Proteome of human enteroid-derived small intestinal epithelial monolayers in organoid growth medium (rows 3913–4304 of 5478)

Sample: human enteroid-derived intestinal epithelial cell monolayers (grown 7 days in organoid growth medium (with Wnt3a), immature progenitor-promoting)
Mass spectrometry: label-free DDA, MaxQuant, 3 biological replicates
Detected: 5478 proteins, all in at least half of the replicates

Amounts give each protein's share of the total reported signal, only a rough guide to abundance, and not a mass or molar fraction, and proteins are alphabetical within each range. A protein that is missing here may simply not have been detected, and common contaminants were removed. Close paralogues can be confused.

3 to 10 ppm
AAMP (Angio-associated migratory cell protein); ABCC4 (ATP-binding cassette sub-family C member 4); ABCF2 (ATP-binding cassette sub-family F member 2); ABCF3 (ATP-binding cassette sub-family F member 3); ADAM8 (Disintegrin and metalloproteinase domain-containing protein 8); ADCY6 (Adenylate cyclase type 6); ADGRE5 (Adhesion G protein-coupled receptor E5); AFAP1 (Actin filament-associated protein 1); AFTPH (Aftiphilin).
AKAP12 (A-kinase anchor protein 12); AKT2 (RAC-beta serine/threonine-protein kinase); ALG12 (Dol-P-Man:Man(7)GlcNAc(2)-PP-Dol alpha-1,6-mannosyltransferase); ANAPC4 (Anaphase-promoting complex subunit 4); ANKZF1 (tRNA endonuclease ANKZF1); AP1S1 (AP-1 complex subunit sigma-1A); AP1S3 (AP-1 complex subunit sigma-3); AP5B1 (AP-5 complex subunit beta-1); APOBEC3C (DNA dC->dU-editing enzyme APOBEC-3C).
ARGLU1 (Arginine and glutamate-rich protein 1); ARID1A (AT-rich interactive domain-containing protein 1A); ARL6IP4 (ADP-ribosylation factor-like protein 6-interacting protein 4); ARMCX3 (Armadillo repeat-containing X-linked protein 3); ARSL (Arylsulfatase L); ATE1 (Arginyl-tRNA--protein transferase 1); ATPAF1 (ATP synthase mitochondrial F1 complex assembly factor 1); B3GNT8 (UDP-GlcNAc:betaGal beta-1,3-N-acetylglucosaminyltransferase 8); BACC1 (BPTF-associated chromatin complex component 1).
BAG2 (BAG family molecular chaperone regulator 2); BAG3 (BAG family molecular chaperone regulator 3); BAIAP2L2 (BAR/IMD domain-containing adapter protein 2-like 2); BAZ2A (Bromodomain adjacent to zinc finger domain protein 2A); BCL2L15 (Bcl-2-like protein 15); BLTP2 (Bridge-like lipid transfer protein family member 2); BMP2K (BMP-2-inducible protein kinase); BOP1 (Ribosome biogenesis protein BOP1); BTD (Biotinidase).
BTN2A1 (Butyrophilin subfamily 2 member A1); BYSL (Bystin); CADM1 (Cell adhesion molecule 1); CADM4 (Cell adhesion molecule 4); CARD19 (Caspase recruitment domain-containing protein 19); CAV1 (Caveolin-1); CCDC186 (Coiled-coil domain-containing protein 186); CCDC93 (Coiled-coil domain-containing protein 93); CCL20 (C-C motif chemokine 20).
CDC16 (Cell division cycle protein 16 homolog); CDC23 (Cell division cycle protein 23 homolog); CDC42EP5 (Cdc42 effector protein 5); CDC42SE2 (CDC42 small effector protein 2); CDHR2 (Cadherin-related family member 2); CDK13 (Cyclin-dependent kinase 13); CDK5 (Cyclin-dependent kinase 5); CEP170B (Centrosomal protein of 170 kDa protein B); CEPT1 (Choline/ethanolaminephosphotransferase 1).
CES3 (Carboxylesterase 3); CHCHD6 (MICOS complex subunit MIC25); CHM (Rab proteins geranylgeranyltransferase component A 1); CHMP1A (Charged multivesicular body protein 1a); CHUK (Inhibitor of nuclear factor kappa-B kinase subunit alpha); CISD3 (CDGSH iron-sulfur domain-containing protein 3, mitochondrial); CLCN3 (H(+)/Cl(-) exchange transporter 3); CLCN5 (H(+)/Cl(-) exchange transporter 5); CMIP (C-Maf-inducing protein).
COQ6 (Ubiquinone biosynthesis monooxygenase COQ6, mitochondrial); COQ8B (Atypical kinase COQ8B, mitochondrial); CPTP (Ceramide-1-phosphate transfer protein); CREB1 (Cyclic AMP-responsive element-binding protein 1); CRELD1 (Protein disulfide isomerase CRELD1); CRYZL1 (Quinone oxidoreductase-like protein 1); CTDP1 (RNA polymerase II subunit A C-terminal domain phosphatase); CXCL16 (C-X-C motif chemokine 16); DAPK3 (Death-associated protein kinase 3).
DCAF1 (DDB1- and CUL4-associated factor 1); DCAKD (Dephospho-CoA kinase domain-containing protein); DCTN6 (Dynactin subunit 6); DDX24 (ATP-dependent RNA helicase DDX24); DDX60L (Probable ATP-dependent RNA helicase DDX60-like); DECR2 (Peroxisomal 2,4-dienoyl-CoA reductase [(3E)-enoyl-CoA-producing]); DEPTOR (DEP domain-containing mTOR-interacting protein); DGAT1 (Diacylglycerol O-acyltransferase 1); DIDO1 (Death-inducer obliterator 1).
DNAJB2 (DnaJ homolog subfamily B member 2); DNAJB6 (DnaJ homolog subfamily B member 6); DNTTIP1 (Deoxynucleotidyltransferase terminal-interacting protein 1); DPAGT1 (UDP-N-acetylglucosamine--dolichyl-phosphate N-acetylglucosaminephosphotransferase); DPYSL3 (Dihydropyrimidinase-related protein 3); DVL2 (Segment polarity protein dishevelled homolog DVL-2); EARS2 (Nondiscriminating glutamyl-tRNA synthetase EARS2, mitochondrial); EHMT2 (Histone-lysine N-methyltransferase EHMT2); EI24 (Etoposide-induced protein 2.4 homolog).
EIF4E2 (Eukaryotic translation initiation factor 4E type 2); EIPR1 (EARP and GARP complex-interacting protein 1); ELMOD2 (ELMO domain-containing protein 2); ELOA (Elongin-A); ENDOG (Endonuclease G, mitochondrial); ENTPD5 (Nucleoside diphosphate phosphatase ENTPD5); EPB41L3 (Band 4.1-like protein 3); ERI3 (ERI1 exoribonuclease 3); ESPN (Espin).
ESRRA (Steroid hormone receptor ERR1); EXOSC4 (Exosome complex component RRP41); EXOSC7 (Exosome complex component RRP42); FAM234A (Protein FAM234A); FAM83F (Protein FAM83F); FBXW9 (F-box/WD repeat-containing protein 9); FNDC3A (Fibronectin type-III domain-containing protein 3A); FOXK1 (Forkhead box protein K1); GABARAPL2 (Gamma-aminobutyric acid receptor-associated protein-like 2).
GABPA (GA-binding protein alpha chain); GAL3ST1 (Galactosylceramide sulfotransferase); GATAD2A (Transcriptional repressor p66-alpha); GCC1 (GRIP and coiled-coil domain-containing protein 1); GCNT4 (Beta-1,3-galactosyl-O-glycosyl-glycoprotein beta-1,6-N-acetylglucosaminyltransferase 4); GIT2 (ARF GTPase-activating protein GIT2); GLCE (D-glucuronyl C5-epimerase); GLTP (Glycolipid transfer protein); GNPDA2 (Glucosamine-6-phosphate deaminase 2).
GOLIM4 (Golgi integral membrane protein 4); GORASP1 (Golgi reassembly-stacking protein 1); GPAT3 (Glycerol-3-phosphate acyltransferase 3); GPD1 (Glycerol-3-phosphate dehydrogenase [NAD(+)], cytoplasmic); GPR89A/GPR89B (Golgi pH regulator A); GTPBP3 (5-taurinomethyluridine-[tRNA] synthase subunit GTPB3, mitochondrial); H7C417 (CRAL-TRIO domain-containing protein); HDAC2 (Histone deacetylase 2); HDAC7 (Histone deacetylase 7).
HDDC3 (Guanosine-3',5'-bis(diphosphate) 3'-pyrophosphohydrolase MESH1); HNF1A (Hepatocyte nuclear factor 1-alpha); HOOK3 (Protein Hook homolog 3); HSD11B2 (11-beta-hydroxysteroid dehydrogenase type 2); HSD17B8 ((3R)-3-hydroxyacyl-CoA dehydrogenase); IDNK (Probable gluconokinase); IFIT5 (Interferon-induced protein with tetratricopeptide repeats 5); IGFBP3 (Insulin-like growth factor-binding protein 3); IHH (Indian hedgehog protein).
IKBKG (NF-kappa-B essential modulator); IMP3 (U3 small nucleolar ribonucleoprotein protein IMP3); INTS2 (Integrator complex subunit 2); INTS5 (Integrator complex subunit 5); IPO8 (Importin-8); IRAK1 (Interleukin-1 receptor-associated kinase 1); IRF2BP1 (Interferon regulatory factor 2-binding protein 1); IWS1 (Protein IWS1 homolog); JUNB (Transcription factor JunB).
JUND (Transcription factor JunD); KCNQ1 (Potassium voltage-gated channel subfamily KQT member 1); KCTD21 (BTB/POZ domain-containing protein KCTD21); KCTD5 (BTB/POZ domain-containing protein KCTD5); KDELR1/KDELR2 (ER lumen protein-retaining receptor 1); KDM4B (Lysine-specific demethylase 4B); KDSR (3-ketodihydrosphingosine reductase); KHK (Ketohexokinase); KIDINS220 (Kinase D-interacting substrate of 220 kDa).
KIF11 (Kinesin-like protein KIF11); KTI12 (Protein KTI12 homolog); L1CAM (Neural cell adhesion molecule L1); LAMTOR2 (Ragulator complex protein LAMTOR2); LAMTOR4 (Ragulator complex protein LAMTOR4); LAS1L (Ribosomal biogenesis protein LAS1L); LGALS9 (Galectin-9); LLGL1 (Lethal(2) giant larvae protein homolog 1); LMAN2L (VIP36-like protein).
LMBRD1 (Lysosomal cobalamin transport escort protein LMBD1); LMCD1 (LIM and cysteine-rich domains protein 1); LRATD2 (Protein LRATD2); LRRC58 (Leucine-rich repeat-containing protein 58); LRRC8A (Volume-regulated anion channel subunit LRRC8A); LSM14A (Protein LSM14 homolog A); LUC7L (Putative RNA-binding protein Luc7-like 1); LYPLAL1 (Lysophospholipase-like protein 1); MAD1L1 (Mitotic spindle assembly checkpoint protein MAD1).
MADD (MAP kinase-activating death domain protein); MAGI1 (Membrane-associated guanylate kinase, WW and PDZ domain-containing protein 1); MAN1A1 (Mannosyl-oligosaccharide 1,2-alpha-mannosidase IA); MAN1B1 (Endoplasmic reticulum mannosyl-oligosaccharide 1,2-alpha-mannosidase); MAN2B2 (Epididymis-specific alpha-mannosidase); MAP1LC3B/MAP1LC3B2/MAP1LC3A (Microtubule-associated protein 1 light chain 3 beta); MAP3K4 (Mitogen-activated protein kinase kinase kinase 4); MAPKAPK3 (MAP kinase-activated protein kinase 3); MB21D2 (Nucleotidyltransferase MB21D2).
MCM3AP (Germinal-center associated nuclear protein); MED23 (Mediator of RNA polymerase II transcription subunit 23); METTL13 (eEF1A lysine and N-terminal methyltransferase); METTL3 (N(6)-adenosine-methyltransferase catalytic subunit METTL3); MGME1 (Mitochondrial genome maintenance exonuclease 1); MICALL1 (MICAL-like protein 1); MICALL2 (MICAL-like protein 2); MICOS10 (MICOS complex subunit MIC10); MISP3 (Uncharacterized protein MISP3).
MOB3B (MOB kinase activator 3B); MPHOSPH10 (U3 small nucleolar ribonucleoprotein protein MPP10); MRM3 (rRNA methyltransferase 3, mitochondrial); MRPL14 (Large ribosomal subunit protein uL14m); MRPL2 (Large ribosomal subunit protein uL2m); MRPL20 (Large ribosomal subunit protein bL20m); MRPL22 (Large ribosomal subunit protein uL22m); MRPL51 (Large ribosomal subunit protein mL51); MRPS11 (Small ribosomal subunit protein uS11m).
MRPS12 (Small ribosomal subunit protein uS12m); MRPS18A (Large ribosomal subunit protein mL66); MRS2 (Magnesium transporter MRS2 homolog, mitochondrial); MT-ND2 (NADH-ubiquinone oxidoreductase chain 2); MTIF2 (Translation initiation factor IF-2, mitochondrial); MTMR1 (Phosphatidylinositol-3-phosphate phosphatase MTMR1); MTMR14 (Phosphatidylinositol-3,5-bisphosphate 3-phosphatase MTMR14); MTO1 (5-taurinomethyluridine-[tRNA] synthase subunit MTO1, mitochondrial); MYG1 (MYG1 exonuclease).
MYO5C (Unconventional myosin-Vc); MYZAP (Myocardial zonula adherens protein); NAA16 (N-alpha-acetyltransferase 16, NatA auxiliary subunit); NAA35 (N-alpha-acetyltransferase 35, NatC auxiliary subunit); NACC1 (Nucleus accumbens-associated protein 1); NCAPG (Condensin complex subunit 3); NDC1 (Nucleoporin NDC1); NDUFAF2 (NADH dehydrogenase [ubiquinone] 1 alpha subcomplex assembly factor 2); NDUFAF4 (NADH dehydrogenase [ubiquinone] 1 alpha subcomplex assembly factor 4).
NDUFB5 (NADH dehydrogenase [ubiquinone] 1 beta subcomplex subunit 5, mitochondrial); NEDD1 (Protein NEDD1); NEK6 (Serine/threonine-protein kinase Nek6); NEMF (Ribosome quality control complex subunit NEMF); NFYB (Nuclear transcription factor Y subunit beta); NHLRC3 (NHL repeat-containing protein 3); NOP16 (Nucleolar protein 16); NOSIP (Nitric oxide synthase-interacting protein); NRBF2 (Nuclear receptor-binding factor 2).
NRM (Nurim); NT5DC3 (5'-nucleotidase domain-containing protein 3); NUCKS1 (Nuclear ubiquitous casein and cyclin-dependent kinase substrate 1); NUP37 (Nucleoporin Nup37); NUP43 (Nucleoporin Nup43); P4HTM (Transmembrane prolyl 4-hydroxylase); PADI1 (Protein-arginine deiminase type-1); PAWR (PRKC apoptosis WT1 regulator protein); PBRM1 (Protein polybromo-1).
PCDHGB6/PCDHGB2/PCDHGB3 (Protocadherin gamma-B6); PCID2 (PCI domain-containing protein 2); PCSK9 (Proprotein convertase subtilisin/kexin type 9); PDPR (Pyruvate dehydrogenase phosphatase regulatory subunit, mitochondrial); PECR (Peroxisomal trans-2-enoyl-CoA reductase); PEX5 (Peroxisomal targeting signal 1 receptor); PHKG2 (Phosphorylase b kinase gamma catalytic chain, liver/testis isoform); PIP4P1 (Type 1 phosphatidylinositol 4,5-bisphosphate 4-phosphatase); PLEKHG6 (Pleckstrin homology domain-containing family G member 6).
PLSCR3 (Phospholipid scramblase 3); PNMA1 (Paraneoplastic antigen Ma1); POGLUT1 (Protein O-glucosyltransferase 1); POLA1 (DNA polymerase alpha catalytic subunit); POLD2 (DNA polymerase delta subunit 2); POLG2 (DNA polymerase subunit gamma-2); POLR2F (DNA-directed RNA polymerases I, II, and III subunit RPABC2); POLR2J3/POLR2J2/POLR2J (DNA-directed RNA polymerase II subunit RPB11-b2); PPIG (Peptidyl-prolyl cis-trans isomerase G).
PPIL3 (Peptidyl-prolyl cis-trans isomerase-like 3); PPP1R10 (Serine/threonine-protein phosphatase 1 regulatory subunit 10); PPP4R2 (Serine/threonine-protein phosphatase 4 regulatory subunit 2); PPWD1 (Peptidylprolyl isomerase domain and WD repeat-containing protein 1); PRPF38B (Pre-mRNA-splicing factor 38B); PRRC2B (Protein PRRC2B); PSEN1 (Presenilin-1); PSMG3 (Proteasome assembly chaperone 3); PTGR3 (Prostaglandin reductase 3).
PTK6 (Protein-tyrosine kinase 6); PTPRA (Receptor-type tyrosine-protein phosphatase alpha); PTPRJ (Receptor-type tyrosine-protein phosphatase eta); PUS1 (Pseudouridylate synthase 1 homolog); RAB11FIP1 (Rab11 family-interacting protein 1); RAB17 (Ras-related protein Rab-17); RAB4A (Ras-related protein Rab-4A); RAB9A (Ras-related protein Rab-9A); RAD9A (Cell cycle checkpoint control protein RAD9A).
RALBP1 (RalA-binding protein 1); RAP1GAP2 (Rap1 GTPase-activating protein 2); RARS2 (Probable arginine--tRNA ligase, mitochondrial); RBFOX2 (RNA binding protein fox-1 homolog 2); RBM12 (RNA-binding protein 12); RBM22 (Pre-mRNA-splicing factor RBM22); RBM42 (RNA-binding protein 42); RBM5 (RNA-binding protein 5); REEP3 (Receptor expression-enhancing protein 3).
REG4 (Regenerating islet-derived protein 4); RFT1 (Man(5)GlcNAc(2)-PP-dolichol translocation protein RFT1); RHBDF1 (Inactive rhomboid protein 1); RILP (Rab-interacting lysosomal protein); RIOK3 (Serine/threonine-protein kinase RIO3); RMND1 (Required for meiotic nuclear division protein 1 homolog); RNF40 (E3 ubiquitin-protein ligase BRE1B); RPIA (Ribose-5-phosphate isomerase); RRP1 (Ribosomal RNA processing protein 1 homolog A).
RRP8 (Ribosomal RNA-processing protein 8); RXRB (Retinoic acid receptor RXR-beta); SAP30BP (SAP30-binding protein); SCAF4 (SR-related and CTD-associated factor 4); SCAI (Protein SCAI); SCAMP3 (Secretory carrier-associated membrane protein 3); SCARB1 (Scavenger receptor class B member 1); SCYL3 (Protein-associating with the carboxyl-terminal domain of ezrin); SDF2 (Stromal cell-derived factor 2).
SEC11C (Signal peptidase complex catalytic subunit SEC11C); SELENOW (Selenoprotein W); SERPINA4 (Kallistatin); SGF29 (SAGA-associated factor 29); SH3BP4 (SH3 domain-binding protein 4); SH3RF2 (E3 ubiquitin-protein ligase SH3RF2); SIGIRR (Single Ig IL-1-related receptor); SIRT5 (NAD-dependent protein deacylase sirtuin-5, mitochondrial); SLC25A29 (Mitochondrial basic amino acids transporter).
SLC25A40 (Mitochondrial glutathione transporter SLC25A40); SLC25A46 (Mitochondrial outer membrane protein SLC25A46); SLC30A7 (Zinc transporter 7); SLC35A4 (SLC35A4 upstream open reading frame protein); SLC41A3 (Solute carrier family 41 member 3); SLC7A1 (High affinity cationic amino acid transporter 1); SMAD2 (Mothers against decapentaplegic homolog 2); SMC2 (Structural maintenance of chromosomes protein 2); SMPD3 (Sphingomyelin phosphodiesterase 3).
SNAPIN (SNARE-associated protein Snapin); SNX8 (Sorting nexin-8); SOS1 (Son of sevenless homolog 1); SPRYD7 (SPRY domain-containing protein 7); SQSTM1 (Sequestosome-1); SRXN1 (Sulfiredoxin-1); ST3GAL1 (CMP-N-acetylneuraminate-beta-galactosamide-alpha-2,3-sialyltransferase 1); STAT5A (Signal transducer and activator of transcription 5A); STK25 (Serine/threonine-protein kinase 25).
SYNRG (Synergin gamma); SYTL4 (Synaptotagmin-like protein 4); SZT2 (KICSTOR complex protein SZT2); TAMM41 (Phosphatidate cytidylyltransferase, mitochondrial); TAPBPL (Tapasin-related protein); TFB1M (Dimethyladenosine transferase 1, mitochondrial); TFF1 (Trefoil factor 1); THBS2 (Thrombospondin-2); THNSL1 (Threonine synthase-like 1).
THOC1 (THO complex subunit 1); TIMMDC1 (Complex I assembly factor TIMMDC1, mitochondrial); TMEM102 (Transmembrane protein 102); TMEM11 (Transmembrane protein 11, mitochondrial); TMEM263 (Transmembrane protein 263); TMEM30A (Cell cycle control protein 50A); TMEM97 (Sigma intracellular receptor 2); TNIP2 (TNFAIP3-interacting protein 2); TNS1 (Tensin-1).
TNS4 (Tensin-4); TOP2A (DNA topoisomerase 2-alpha); TOR1A (Torsin-1A); TPRG1L (Tumor protein p63-regulated gene 1-like protein); TRAFD1 (TRAF-type zinc finger domain-containing protein 1); TRAPPC12 (Trafficking protein particle complex subunit 12); TRIM14 (Tripartite motif-containing protein 14); TRIM21 (E3 ubiquitin-protein ligase TRIM21); TRIM26 (Tripartite motif-containing protein 26).
TRIM32 (E3 ubiquitin-protein ligase TRIM32); TRIP13 (Pachytene checkpoint protein 2 homolog); TRIP4 (Activating signal cointegrator 1); TSC22D1 (TSC22 domain family protein 1); TSPAN13 (Tetraspanin-13); TSPAN15 (Tetraspanin-15); TSPAN3 (Tetraspanin-3); TTC13 (Tetratricopeptide repeat protein 13); TTC7A (Tetratricopeptide repeat protein 7A).
TTC9C (Tetratricopeptide repeat protein 9C); TUSC3 (Dolichyl-diphosphooligosaccharide--protein glycosyltransferase subunit TUSC3); UBAP1 (Ubiquitin-associated protein 1); UBE2H (Ubiquitin-conjugating enzyme E2 H); UBE2R2 (Ubiquitin-conjugating enzyme E2 R2); UBR3 (E3 ubiquitin-protein ligase UBR3); UCK2 (Uridine-cytidine kinase 2); UEVLD (Ubiquitin-conjugating enzyme E2 variant 3); UGGT2 (UDP-glucose:glycoprotein glucosyltransferase 2).
URB2 (Unhealthy ribosome biogenesis protein 2 homolog); USP48 (Ubiquitin carboxyl-terminal hydrolase 48); USP6NL (USP6 N-terminal-like protein); UTP14A (U3 small nucleolar RNA-associated protein 14 homolog A); UTP6 (U3 small nucleolar RNA-associated protein 6 homolog); VCPIP1 (Deubiquitinating protein VCPIP1); VPS13D (Intermembrane lipid transfer protein VPS13D); VPS26C (Vacuolar protein sorting-associated protein 26C); VPS37C (Vacuolar protein sorting-associated protein 37C).
VPS4A (Vacuolar protein sorting-associated protein 4A); WASH6P (WAS protein family homolog 6); WDR48 (WD repeat-containing protein 48); WIPI2 (WD repeat domain phosphoinositide-interacting protein 2); WNT3A (Protein Wnt-3a); WRNIP1 (ATPase WRNIP1); XAB2 (Pre-mRNA-splicing factor SYF1); XDH (Xanthine dehydrogenase/oxidase); ZC3H11A (Zinc finger CCCH domain-containing protein 11A).
ZC3H7B (Zinc finger CCCH domain-containing protein 7B); ZFHX2 (Zinc finger homeobox protein 2); ZFYVE1 (Zinc finger FYVE domain-containing protein 1); ZMYM3 (Zinc finger MYM-type protein 3); ZNF638 (Zinc finger protein 638).